## CYS6, Cysteine proteinase inhibitor 6, Arabidopsis thaliana

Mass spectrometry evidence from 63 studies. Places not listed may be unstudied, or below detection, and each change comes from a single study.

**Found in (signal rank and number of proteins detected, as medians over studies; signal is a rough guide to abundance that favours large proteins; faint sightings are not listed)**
• dry seed | #36 of 2800 (1 study)
• cell suspension culture | #390 of 4800 (1 study)
• cultured cells | #350 of 3500 (3 studies, 88 to 810)
• seed | #240 of 1400 (3 studies, 140 to 400)
• mature pollen | #620 of 3700 (1 study)
• seedling | #730 of 3800 (17 studies, middle half 560 to 1200)
• leaf | #620 of 2500 (13 studies, middle half 450 to 850)
• shoot | #900 of 4400 (5 studies, 650 to 3000)
• whole plant | #1100 of 4600 (5 studies, 550 to 1500)
• root | #1400 of 5700 (6 studies, 600 to 3200)
• leaf epidermis | #1200 of 3700 (1 study)
• rosette | #1400 of 3100 (4 studies, 410 to 1800)
• leaf epidermis (Arabidopsis thaliana with Fusarium graminearum) | #2200 of 3600 (1 study)

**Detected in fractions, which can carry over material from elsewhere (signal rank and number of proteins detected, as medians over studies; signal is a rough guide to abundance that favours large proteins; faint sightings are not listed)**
• germinating seed, heat-stable proteome | #17 of 490 (1 study)
• seedling, heat-stable proteome | #20 of 650 (1 study)
• cell suspension culture, soluble fraction | #100 of 6000 (1 study)
• seed, heat-stable proteome | #25 of 250 (1 study)
• seed, monosomes | #270 of 6300 (1 study)
• hypocotyl, cytosol | #250 of 2900 (1 study)
• seed, polysomes | #1500 of 5300 (1 study)

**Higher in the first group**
• imbibed (48 h) vs freshly harvested seeds, polysomal fraction, in seeds of Arabidopsis thaliana accession Col-0: 5.8x (n=3)
• lincomycin vs untreated, in Col-0, in 6-day-old Arabidopsis thaliana Col-0 seedlings: 1.9x (n=3)
• var1-1 mutant vs wild type, under cold stress at 12 °C, in whole Arabidopsis thaliana plants: 2.5x (n=3)
• carbon starvation vs control with carbon, in atg8 nine-gene mutant, in Arabidopsis thaliana plants: 1.5x (n=4)

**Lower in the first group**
• amiNAA15 knockdown vs wild type, in leaves of Arabidopsis thaliana: 1.7x (n=3)
• 72 h white light vs 0 h (etiolated), in whole seedlings of Arabidopsis thaliana Col-0 grown 3 days in the dark: 1.7x (n=3)
• 96 h white light vs 0 h (etiolated), in whole seedlings of Arabidopsis thaliana Col-0 grown 3 days in the dark: 2x (n=3)

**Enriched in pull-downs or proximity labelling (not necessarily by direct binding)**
• GFP-FREE1 pull-down vs GFP alone, in anti-GFP pull-downs from Arabidopsis thaliana seedlings: quantified only in GFP-FREE1 (n=3)
• SWP73B-YFP pull-down vs YFP-only control, in anti-GFP pull-downs from three-week-old Arabidopsis thaliana plants: 2.5x (n=6)
• 5PCP-InsP5 bead pull-down vs control beads, in shoots of 3-week-old Arabidopsis thaliana seedlings: quantified only in InsP7 analog beads (n=2)